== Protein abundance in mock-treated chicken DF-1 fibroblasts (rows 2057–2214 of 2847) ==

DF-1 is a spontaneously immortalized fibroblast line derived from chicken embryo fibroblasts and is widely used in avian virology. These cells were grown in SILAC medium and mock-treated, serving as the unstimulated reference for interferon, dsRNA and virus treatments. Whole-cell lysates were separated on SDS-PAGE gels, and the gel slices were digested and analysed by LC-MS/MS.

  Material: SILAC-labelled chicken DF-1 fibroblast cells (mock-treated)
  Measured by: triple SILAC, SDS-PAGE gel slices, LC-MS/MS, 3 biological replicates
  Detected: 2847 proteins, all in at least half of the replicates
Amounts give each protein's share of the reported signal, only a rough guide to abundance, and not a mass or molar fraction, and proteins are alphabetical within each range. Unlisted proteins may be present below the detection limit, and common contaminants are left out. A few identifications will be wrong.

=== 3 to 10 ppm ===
  Arf-GAP with coiled-coil, ANK repeat and PH domain-containing protein 2 (ACAP2)
  Armadillo repeat-containing protein 1 (ARMC1)
  Brain acid soluble protein 1 homolog (BASP1)
  Vacuolar fusion protein CCZ1 homolog (CCZ1)
  Lipid scramblase CLPTM1L (CLPTM1L)
  Deoxycytidine kinase 2 (DCK2)
  Nondiscriminating glutamyl-tRNA synthetase EARS2, mitochondrial (EARS2)
  Fatty acyl-CoA reductase 1 (FAR1)
  Fos-related antigen 2 (FOSL2)
  KIF-binding protein (Kifbp)
  Large subunit GTPase 1 homolog (LSG1)
  Putative helicase MOV-10 (MOV10)
  Nuclear factor NF-kappa-B p100 subunit (NFKB2)
  vitamin K epoxide reductase complex subunit 1-like protein 1 (NP_001001328.1)
  syndecan-2 precursor (NP_001001462.2)
  serine/threonine-protein phosphatase PP1-gamma catalytic subunit (NP_001006190.1)
  deoxyribose-phosphate aldolase isoform b (NP_001006248.1)
  PCI domain-containing protein 2 (NP_001006266.2)
  U5 small nuclear ribonucleoprotein 40 kDa protein (NP_001006308.1)
  trafficking protein particle complex subunit 4 (NP_001006320.2)
  integral membrane protein 2A (NP_001012589.2)
  FH1/FH2 domain-containing protein 1 (NP_001012792.2)
  synaptosomal-associated protein 29 isoform 1 (NP_001025823.2)
  surfeit locus protein 6 (NP_001025853.3)
  ADP-ribosylation factor GTPase-activating protein 1 (NP_001026028.2)
  protein phosphatase 1B isoform b (NP_001026223.1)
  NPC intracellular cholesterol transporter 2 precursor (NP_001026374.1)
  translation initiation factor eIF2B subunit gamma (NP_001026451.2)
  protein FAM3C (NP_001091115.1)
  serine/threonine-protein phosphatase CPPED1 (NP_001153454.1)
  actin nucleation-promoting factor WASL (NP_001186429.2)
  large ribosomal subunit protein bL21m (NP_001186447.1)
  H/ACA ribonucleoprotein complex subunit 2 (NP_001239073.1)
  small nuclear ribonucleoprotein F (NP_001264291.1)
  DNA-directed RNA polymerases I, II, and III subunit RPABC3 isoform 2 (NP_001264396.1)
  pre-mRNA-splicing factor 38A (NP_001264596.1)
  14 kDa phosphohistidine phosphatase isoform 1 (NP_001264621.1)
  copper transport protein ATOX1 (NP_001264641.1)
  U3 small nucleolar ribonucleoprotein protein IMP4 (NP_001264644.1)
  prefoldin subunit 4 (NP_001264944.1)
  mitochondrial import inner membrane translocase subunit Tim8 A (NP_001289039.1)
  NADH dehydrogenase [ubiquinone] 1 alpha subcomplex subunit 2 (NP_001289066.1)
  interleukin-1 receptor-associated kinase 4 (NP_001376223.2)
  vesicle transport protein USE1 (NP_001376240.2)
  proteasome adapter and scaffold protein ECM29 (NP_001376380.2)
  vitamin K epoxide reductase complex subunit 1 precursor (NP_001382851.1)
  WD repeat-containing protein 18 (NP_001383255.1)
  NADH dehydrogenase [ubiquinone] 1 subunit C2 isoform 1 (NP_001383923.1)
  59 kDa 2-5-oligoadenylate synthase-like protein (NP_001384376.1)
  SHC-transforming protein 1 isoform e (NP_001384523.1)
  Kinetochore protein Nuf2 (NUF2)
  PDZ and LIM domain protein 3 (PDLIM3)
  Phosphatidylinositol 5-phosphate 4-kinase type-2 alpha (PIP4K2A)
  Glutathione S-transferase (Q08393)
  RELT-like protein 1 (RELL1)
  Ribosomal oxygenase 1 (RIOX1)
  RRP12-like protein (RRP12)
  WD40 repeat-containing protein SMU1 (SMU1)
  Small nuclear ribonucleoprotein E (SNRPE)
  Small ubiquitin-related modifier 1 (SUMO1)
  THO complex subunit 5 homolog (THOC5)
  Thymidine kinase, cytosolic (TK1)
  Trafficking protein particle complex subunit 5 (TRAPPC5)
  Vesicle-associated membrane protein 7 (VAMP7)
  sphingomyelin phosphodiesterase 4 isoform X2 (XP_001232199.4)
  glucose 1,6-bisphosphate synthase isoform X1 (XP_001233129.2)
  ras-related protein Rab-7b isoform X1 (XP_001235016.2)
  alpha-1,3/1,6-mannosyltransferase ALG2 (XP_003640838.3)
  60S ribosomal protein L36a (XP_003641142.1)
  lys-63-specific deubiquitinase BRCC36 (XP_003641144.1)
  28S ribosomal protein S23, mitochondrial (XP_003642463.1)
  acylglycerol kinase, mitochondrial (XP_004937932.4)
  peroxidasin homolog isoform X2 (XP_004940554.2)
  COP9 signalosome complex subunit 7b isoform X3 (XP_004943431.1)
  nicotinamide/nicotinic acid mononucleotide adenylyltransferase 1 (XP_004947508.1)
  peroxisomal biogenesis factor 19 (XP_015128648.3)
  store-operated calcium entry-associated regulatory factor isoform X2 (XP_015131757.1)
  immunoglobulin-binding protein 1 isoform X2 (XP_015133831.1)
  28S ribosomal protein S2, mitochondrial isoform X1 (XP_015135278.3)
  ubiquitin-protein ligase E3C isoform X1 (XP_015136820.3)
  protein MON2 homolog isoform X3 (XP_015136977.1)
  rab3 GTPase-activating protein non-catalytic subunit isoform X1 (XP_015139131.2)
  serine/threonine-protein kinase Nek9 isoform X2 (XP_015143167.2)
  protein phosphatase 1A isoform X3 (XP_015143402.1)
  nucleoporin NDC1 (XP_015146678.2)
  ATP-dependent DNA/RNA helicase DHX36 (XP_015147310.1)
  myelin expression factor 2 isoform X13 (XP_015147414.1)
  forkhead box protein K1 isoform X2 (XP_015149846.1)
  SEC14-like protein 2 isoform X1 (XP_015150404.1)
  leukocyte surface antigen CD47 isoform X4 (XP_015151703.1)
  ubiquinol-cytochrome c reductase complex assembly factor 1 isoform X1 (XP_015151732.2)
  syntaxin-16 isoform X1 (XP_015151891.1)
  dnaJ homolog subfamily C member 8 (XP_015153067.1)
  migration and invasion enhancer 1 (XP_015155030.2)
  protein PAT1 homolog 1 (XP_015156942.2)
  protein PBDC1 (XP_024998564.2)
  ADP-ribose glycohydrolase OARD1 isoform X1 (XP_024999466.1)
  la-related protein 4 isoform X3 (XP_025001062.2)
  mitochondrial inner membrane protein OXA1L isoform X1 (XP_025002129.2)
  sacsin isoform X2 (XP_025002619.2)
  glutathione S-transferase kappa 1 isoform X1 (XP_025004967.1)
  ankyrin repeat domain-containing protein 13A isoform X3 (XP_025011387.1)
  sodium-dependent serotonin transporter-like (XP_040504181.1)
  peroxisomal membrane protein 11B (XP_040508422.1)
  polypeptide N-acetylgalactosaminyltransferase 2 isoform X2 (XP_040553513.1)
  condensin complex subunit 1 isoform X1 (XP_040553674.1)
  RNA-binding motif protein, X chromosome isoform X4 (XP_040554761.1)
  ras-related protein Rab-9A isoform X1 (XP_040554807.1)
  serine/arginine-rich splicing factor 5 isoform X3 (XP_040556901.1)
  methylated-DNA--protein-cysteine methyltransferase isoform X5 (XP_040558483.1)
  RNA-binding motif, single-stranded-interacting protein 1 isoform X6 (XP_040559276.1)
  ubiquitin-protein ligase E3A isoform X4 (XP_040563012.1)
  unconventional myosin-Va isoform X24 (XP_046754892.1)
  beta-hexosaminidase subunit alpha isoform X1 (XP_046754928.1)
  tight junction protein ZO-1 isoform X5 (XP_046755209.1)
  unconventional myosin-Ie isoform X3 (XP_046755217.1)
  vasorin isoform X2 (XP_046756688.1)
  inactive glycosyltransferase 25 family member 3 isoform X2 (XP_046757842.1)
  cytokine receptor-like factor 3 isoform X1 (XP_046757989.1)
  A-kinase anchor protein 1, mitochondrial (XP_046758698.1)
  oxysterol-binding protein-related protein 2 isoform X1 (XP_046758819.1)
  serine/threonine-protein phosphatase with EF-hands 1 (XP_046759590.1)
  glycogen [starch] synthase, liver isoform X1 (XP_046760218.1)
  2-hydroxyacyl-CoA lyase 2 isoform X4 (XP_046760720.1)
  tubulin-folding cofactor B isoform X2 (XP_046761034.1)
  exocyst complex component 3 isoform X1 (XP_046780725.1)
  YTH domain-containing family protein 3 isoform X2 (XP_046781631.1)
  serine/threonine-protein kinase 3 isoform X2 (XP_046781667.1)
  serine/threonine-protein kinase 38-like isoform X2 (XP_046795376.1)
  ribonuclease H2 subunit B isoform X7 (XP_046797707.1)
  phosphatidylinositol 4-phosphate 3-kinase C2 domain-containing subunit alpha isoform X3 (XP_046797958.1)
  Golgi-specific brefeldin A-resistance guanine nucleotide exchange factor 1 isoform X6 (XP_046799030.1)
  F-box/LRR-repeat protein 15 (XP_046799034.1)
  armadillo-like helical domain-containing protein 3 isoform X2 (XP_046799059.1)
  X-ray repair cross-complementing protein 5 isoform X3 (XP_046799673.1)
  GPI-anchor transamidase isoform X3 (XP_046800424.1)
  5-AMP-activated protein kinase subunit beta-2 isoform X3 (XP_046800531.1)
  tyrosine-protein phosphatase non-receptor type 12 isoform X3 (XP_046800938.1)
  tumor necrosis factor receptor type 1-associated DEATH domain protein (XP_414067.6)
  MICOS complex subunit MIC25 isoform X8 (XP_414369.5)
  cytochrome b-c1 complex subunit 8 (XP_414651.4)
  protein FAM234A (XP_414950.3)
  galactokinase isoform X1 (XP_415629.5)
  tax1-binding protein 3 (XP_415850.1)
  inner nuclear membrane protein Man1 isoform X1 (XP_416073.5)
  guanine nucleotide exchange factor MSS4 (XP_419250.5)
  dynein light chain Tctex-type 1 isoform X2 (XP_419699.1)
  CDGSH iron-sulfur domain-containing protein 2 (XP_420668.1)
  ubiquinone biosynthesis monooxygenase COQ6, mitochondrial (XP_421257.5)
  transmembrane protein 177 (XP_422081.4)
  adenylate kinase 4, mitochondrial (XP_422526.5)
  U2 snRNP-associated SURP motif-containing protein isoform X1 (XP_422593.5)
  all-trans-retinol 13,14-reductase (XP_424187.4)
  fumarylacetoacetate hydrolase domain-containing protein 2A isoform X1 (XP_424309.7)
  Golgi phosphoprotein 3 (XP_424995.3)
  39S ribosomal protein L16, mitochondrial (XP_426396.6)
  UV excision repair protein RAD23 homolog B isoform X1 (XP_429175.3)
  NADH dehydrogenase subunit 1 (mitochondrion) (YP_010037840.1)